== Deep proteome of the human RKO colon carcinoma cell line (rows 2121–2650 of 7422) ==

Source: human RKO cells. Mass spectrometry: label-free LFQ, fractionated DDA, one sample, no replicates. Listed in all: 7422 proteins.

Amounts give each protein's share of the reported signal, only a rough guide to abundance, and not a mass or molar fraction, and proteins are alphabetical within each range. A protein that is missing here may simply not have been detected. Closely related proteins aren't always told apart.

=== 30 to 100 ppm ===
symbol	accession
AARSD1	Q9BTE6
AASS	Q9UDR5
ABHD11	Q8NFV4
ABI1	Q8IZP0
ABRACL	Q9P1F3
ACAA1	P09110
ACOT9	Q9Y305
ACOX1	Q15067
ADAM10	O14672
ADPRS	Q9NX46
ADRM1	Q16186
AFDN	P55196
AGMAT	Q9BSE5
AIFM2	Q9BRQ8
AK6	Q9Y3D8
AKAP8	O43823
ALDH16A1	Q8IZ83
ALDH3A2	P51648
ANAPC1	Q9H1A4
ANAPC7	Q9UJX3
ANKFY1	Q9P2R3
ANKRD17	O75179
AP2A2	O94973
APOBEC3B	Q9UH17
ARAP1	Q96P48
ARFGAP2	Q8N6H7
ARFGEF1	Q9Y6D6
ARFGEF2	Q9Y6D5
ARFIP1	P53367
ARHGAP35	Q9NRY4
ARHGEF7	Q14155
ARID2	Q68CP9
ARIH1	Q9Y4X5
ARL2BP	Q9Y2Y0
ARL3	P36405
ARMC6	Q6NXE6
ARMT1	Q9H993
ARPC1B	O15143
ASMTL	O95671
ATAD1	Q8NBU5
ATL2	Q8NHH9
ATP2B1	P20020
ATP6V1F	Q16864
ATP6V1G1	O75348
B4DUT2	B4DUT2
B4DXB9	B4DXB9
B7Z6D1	B7Z6D1
BAX	Q07812
BAZ2A	Q9UIF9
BCL2L13	Q9BXK5
BDH1	Q02338
BPNT2	Q9NX62
BRAT1	Q6PJG6
BRCC3	P46736
BUD23	O43709
C11orf68	Q9H3H3
C11orf98	E9PRG8
C8orf33	Q9H7E9
CA13	Q8N1Q1
CACHD1	Q5VU97
CASP2	P42575
CASP3	P42574
CASP4	P49662
CAVIN1	Q6NZI2
CBL	P22681
CCDC22	O60826
CCDC50	Q8IVM0
CCNT1	O60563
CCP110	O43303
CCT6B	Q92526
CCZ1/CCZ1B	P86791
CD151	P48509
CD2BP2	O95400
CD9	P21926
CD99	P14209
CDC40	O60508
CDK5RAP3	Q96JB5
CDKN2AIP	Q9NXV6
CERS2	Q96G23
CERT1	Q9Y5P4
CGAS	Q8N884
CHCHD2/CHCHD2P9	Q9Y6H1
CHD1L	Q86WJ1
CHTF18	Q8WVB6
CIAO1	O76071
CIAO2B	Q9Y3D0
CIZ1	Q9ULV3
CKMT1A	P12532
CKS2	P33552
CLCC1	Q96S66
CNOT2	Q9NZN8
COA3	Q9Y2R0
COASY	Q13057
COPG2	Q9UBF2
CORO1A	P31146
COX20	Q5RI15
CPD	O75976
CPPED1	Q9BRF8
CPT2	P23786
CRAT	P43155
CRTAP	O75718
CSTF2T	Q9H0L4
CTBP2	P56545
CTDP1	Q9Y5B0
CTR9	Q6PD62
CTSA	P10619
CTSB	P07858
CTSC	P53634
CTSL	P07711
CTTNBP2NL	Q9P2B4
CWC27	Q6UX04
CWF19L1	Q69YN2
CYC1	P08574
CZIB	Q9NWV4
DBT	P11182
DCAF7	P61962
DCP1A	Q9NPI6
DCTD	P32321
DCTN4	Q9UJW0
DDRGK1	Q96HY6
DDX41	Q9UJV9
DERL1	Q9BUN8
DHFR	P00374
DHX37	Q8IY37
DHX57	Q6P158
DHX8	Q14562
DIAPH2	O60879
DIS3L2	Q8IYB7
DLG1	A0A0C4DFT3
DNAJB12	Q9NXW2
DOHH	Q9BU89
DPY30	Q9C005
DR1	Q01658
DRG2	P55039
DUSP23	Q9BVJ7
DUSP3	P51452
EARS2	Q5JPH6
ECHDC1	Q9NTX5
EED	O75530
EHD2	Q9NZN4
EHMT1	Q9H9B1
EIF2B3	Q9NR50
EIF2B4	Q9UI10
ELP2	Q6IA86
EMC2	Q15006
ENTPD2	Q9Y5L3
EPHX1	P07099
EPS15	P42566
ERBIN	Q96RT1
ERCC3	P19447
ERGIC1	Q969X5
ESYT2	A0FGR8
EXOC5	O00471
EXOC7	Q9UPT5
EXOSC2	Q13868
EXOSC5	Q9NQT4
FAF1	Q9UNN5
FECH	P22830
FERMT1	Q9BQL6
FIP1L1	Q6UN15
FKBP8	M0R2K9
FLAD1	Q8NFF5
FMR1	Q06787
FXN	Q16595
GAA	P10253
GATAD2B	Q8WXI9
GATC	O43716
GCFC2	P16383
GCLC	P48506
GCLM	P48507
GGH	Q92820
GIT1	Q9Y2X7
GLG1	Q92896
GMPPB	Q9Y5P6
GNA11	P29992
GNA13	Q14344
GNPNAT1	Q96EK6
GNS	P15586
GOLIM4	O00461
GOPC	Q9HD26
GPKOW	Q92917
GRIPAP1	Q4V328
GSK3B	P49841
GSTM1	P09488
GTF2B	Q00403
GTF3C2	Q8WUA4
GTF3C3	Q9Y5Q9
GUK1	Q16774
GYG1	P46976
H2AX/H2AC1	P16104
HAGH	Q16775
HAUS6	Q7Z4H7
HDAC2	Q92769
HDGFL2	Q7Z4V5
HERC4	Q5GLZ8
HEXA	P06865
HEXB	P07686
HLA-C	P10321
HMBS	P08397
HSF1	Q00613
HSPBP1	Q9NZL4
HTT	P42858
ICAM1	P05362
IDH2	P48735
IDH3G	P51553
IGF2BP3	O00425
IGLON5	A6NGN9
IMP3	Q9NV31
INF2	Q27J81
INTS1	Q8N201
INTS13	Q9NVM9
IRF2BP2	Q7Z5L9
ISOC1	Q96CN7
ITCH	Q96J02
IVNS1ABP	Q9Y6Y0
JMJD6	Q6NYC1
KEAP1	Q14145
KIF1B	O60333
KIF21A	Q7Z4S6
KIF22	Q14807
KIF23	Q02241
KIFBP	Q96EK5
KIFC1	Q9BW19
KRT10	P13645
KYAT3	Q6YP21
LAMB3	Q13751
LAMP2	P13473
LAMTOR1	Q6IAA8
LAMTOR5	O43504
LARP7	Q4G0J3
LARS2	Q15031
LCLAT1	Q6UWP7
LEO1	Q8WVC0
LIMK2	B5MC51
LIN7C	Q9NUP9
LNPEP	Q9UIQ6
LSM3	P62310
LSS	P48449
LTB4DH	A0A024R172
MAD2L1	Q13257
MAK16	Q9BXY0
MAPKAPK2	P49137
MARK2	Q7KZI7
MARS2	Q96GW9
MBNL1	Q9NR56
MCTS1	Q9ULC4
METTL13	Q8N6R0
MFAP1	P55081
MGME1	Q9BQP7
MGMT	P16455
MICALL1	Q8N3F8
MKLN1	Q9UL63
MLKL	Q8NB16
MORC3	Q14149
MORF4L1	Q9UBU8
MRPL11	Q9Y3B7
MRPL15	Q9P015
MRPL17	Q9NRX2
MRPL23	Q16540
MRPL4	Q9BYD3
MRPL42	Q9Y6G3
MRPL43	Q8N983
MRPL44	Q9H9J2
MRPL46	Q9H2W6
MRPL47	Q9HD33
MRPL49	Q13405
MRPL50	Q8N5N7
MRPS28	Q9Y2Q9
MRPS31	Q92665
MRPS35	P82673
MRPS6	P82932
MT-CYB	P00156
MTCL1	Q9Y4B5
MTOR	P42345
MTX1	Q13505
MTX2	O75431
MVP	Q14764
MYO5C	Q9NQX4
MYO6	A0A1Y0BRN3
NAPG	Q99747
NAV3	Q8IVL0
NCAPD3	P42695
NCBP2	P52298
NCSTN	Q92542
NDRG3	Q9UGV2
NDUFA6	P56556
NDUFAF4	Q9P032
NDUFB1	O75438
NDUFB4	O95168
NDUFS5	O43920
NDUFV2	P19404
NELFCD	Q8IXH7
NELFE	P18615
NEMF	O60524
NGDN	Q8NEJ9
NHLRC2	Q8NBF2
NHP2	Q9NX24
NIPSNAP1	Q9BPW8
NIPSNAP2	O75323
NOL10	Q9BSC4
NOL8	Q76FK4
NOL9	Q5SY16
NOP53	Q9NZM5
NOP9	Q86U38
NPTN	Q9Y639
NT5C	Q8TCD5
NUDCD2	Q8WVJ2
NUDT1	P36639
NUDT9	Q9BW91
NUP37	Q8NFH4
NUP58	Q9BVL2
NVL	O15381
OAS3	Q9Y6K5
OSGEP	Q9NPF4
OTUD6B	Q8N6M0
OVCA2	Q8WZ82
PACSIN3	Q9UKS6
PAFAH1B2	P68402
PALM2AKAP2	C9JVY5
PALS2	Q9NZW5
PARD3	Q8TEW0
PARP4	Q9UKK3
PAWR	Q96IZ0
PBRM1	Q86U86
PCYOX1	Q9UHG3
PDCD6	O75340
PDP1	Q9P0J1
PDPR	Q8NCN5
PHAX	Q9H814
PHF3	Q92576
PHF6	Q8IWS0
PI4K2A	Q9BTU6
PICALM	Q13492
PIGT	Q969N2
PIK3C2A	O00443
PLS1	Q14651
PLXNB2	O15031
PML	P29590
PMVK	Q15126
POLA2	Q14181
POLD2	P49005
POLE	Q07864
POLR1D	P0DPB6
POLR2E	P19388
POLR2J/POLR2J2/POLR2J3	P52435
PPFIA1	Q13136
PPIE	Q9UNP9
PPIG	Q13427
PPM1A	P35813
PPM1F	P49593
PPP1R10	Q96QC0
PPP2R1B	P30154
PPP2R5E	Q16537
PPP3CA	Q08209
PPP4R1	Q8TF05
PPP4R2	Q9NY27
PPP4R3A	Q6IN85
PPP6R2	O75170
PPWD1	Q96BP3
PQBP1	O60828
PREB	Q9HCU5
PREPL	Q4J6C6
PRIM1	P49642
PRIM2	P49643
PRKCD	Q05655
PSME3IP1	Q9GZU8
PSMG1	O95456
PSMG2	Q969U7
PSPH	P78330
PTBP3	O95758
PTER	Q96BW5
PTGFRN	Q9P2B2
PTK7	Q13308
PTPN23	Q9H3S7
PUM2	Q8TB72
PUS1	G8JLB3
Q86U75	Q86U75
QTRT2	Q9H974
RAB8A	P61006
RABEP2	Q9H5N1
RABGGTA	Q92696
RABGGTB	P53611
RAD18	Q9NS91
RAD23A	P54725
RAI14	Q9P0K7
RB1	P06400
RBFOX2/RBFOX1	O43251
RBM15	Q96T37
RBM22	Q9NW64
RBM34	P42696
RDH11	Q8TC12
REPS1	Q96D71
RER1	O15258
REXO4	Q9GZR2
RFC1	P35251
RING1	Q06587
RIPK1	Q13546
RIPK2	O43353
RMDN3	Q96TC7
ROCK1	Q13464
RPL26L1	Q9UNX3
RPRD1A	Q96P16
RPRD2	Q5VT52
RPUSD2	Q8IZ73
RRM2B	Q7LG56
RSF1	Q96T23
RTCA	O00442
RTF2	Q9BY42
SAAL1	Q96ER3
SAFB2	Q14151
SAP18	O00422
SBNO1	A3KN83
SCAF11	Q99590
SCAF8	Q9UPN6
SCYL2	Q6P3W7
SDF4	Q9BRK5
SDHB	P21912
SEC24D	O94855
SEH1L	Q96EE3
SEL1L	Q9UBV2
SEPTIN10	Q9P0V9
SEPTIN8	Q92599
SERPINB9	P50453
SFSWAP	Q12872
SH3BP1	Q9Y3L3
SHC1	P29353
SHCBP1	Q8NEM2
SLC12A2	P55011
SLC25A11	Q02978
SLC25A4	P12235
SLC29A1	Q99808
SLC35A4	L0R6Q1
SLC38A1	Q9H2H9
SLC38A2	Q96QD8
SLX9	Q9NSI2
SMARCD2	Q92925
SMARCE1	Q969G3
SMG1	Q96Q15
SMPD4	B4E0T5
SNRPE	P62304
SNX9	Q9Y5X1
SORBS3	O60504
SP100	P23497
SPAG5	Q96R06
SPATS2L	Q9NUQ6
SPEN	Q96T58
SQOR	Q9Y6N5
SRA1	Q9HD15
STAU2	Q9NUL3
STIM1	Q13586
STK10	O94804
STK24	Q9Y6E0
STK3	Q13188
STK39	Q9UEW8
STRN	O43815
STXBP3	O00186
SUGP2	Q8IX01
SUZ12	Q15022
SYNE2	Q8WXH0
SYNGR2	O43760
TACC3	Q9Y6A5
TACO1	Q9BSH4
TASOR	Q9UK61
TATDN1	Q6P1N9
TBC1D4	O60343
TBCD	Q9BTW9
TBK1	Q9UHD2
TCAF1	Q9Y4C2
TERF2IP	Q9NYB0
TGOLN2	O43493
THOC6	Q86W42
THUMPD3	Q9BV44
TIGAR	Q9NQ88
TIMP1	P01033
TKFC	Q3LXA3
TM9SF1	O15321
TM9SF4	Q92544
TMCO1	Q9UM00
TMED2	Q15363
TMED7	Q9Y3B3
TMEM205	Q6UW68
TMEM41B	Q5BJD5
TMX3	Q96JJ7
TOMM5	Q8N4H5
TONSL	Q96HA7
TPM1	A0A0K0K1I0
TRAM1	Q15629
TRAPPC3	O43617
TRIM56	Q9BRZ2
TRIP13	Q15645
TRMT1L	Q7Z2T5
TRMT5	Q32P41
TRUB1	Q8WWH5
TSC22D4	Q9Y3Q8
TSNAX	Q99598
TST	Q16762
TTF2	Q9UNY4
TTI1	O43156
TTN	Q8WZ42
TUBB8	Q3ZCM7
TUBGCP3	Q96CW5
TYMP	P19971
UBE2V2	Q15819
UBE2Z	Q9H832
UBE4A	Q14139
UBFD1	O14562
UBL4A	P11441
UFM1	P61960
UGT8	Q16880
UPF2	Q9HAU5
URB2	Q14146
VAC14	Q08AM6
VAMP3	Q15836
VAV2	P52735
VPS13C	Q709C8
VPS33A	Q96AX1
WASHC2A	Q641Q2
WDR44	Q5JSH3
WDR48	Q8TAF3
WIZ	M0QXA7
WRNIP1	Q96S55
XRCC1	P18887
YY1	P25490
ZBTB21	Q9ULJ3
ZC3H4	Q9UPT8
ZGPAT	Q8N5A5
ZMPSTE24	O75844
ZNF557	Q8N988
ZNF622	Q969S3
ZW10	O43264